Title: C4B63_17g96, Dynein intermediate chain 1, axonemal in Trypanosoma cruzi [A0A2V2VKM2]

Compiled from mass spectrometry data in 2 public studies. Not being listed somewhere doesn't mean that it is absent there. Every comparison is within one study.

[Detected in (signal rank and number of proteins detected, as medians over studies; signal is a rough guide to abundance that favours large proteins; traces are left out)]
- trypomastigotes  no. 380 of 2300 (1 study)
- cultured cells  no. 570 of 3200 (1 study)
- cultured cells (Trypanosoma cruzi with Rattus norvegicus)  no. 1200 of 3100 (1 study)

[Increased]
- metacyclic trypomastigotes vs epimastigotes, in Trypanosoma cruzi Sylvio X10 metacyclic trypomastigotes purified from culture vs Trypanosoma cruzi Sylvio X10 epimastigotes from axenic culture: 1.7x (n=4)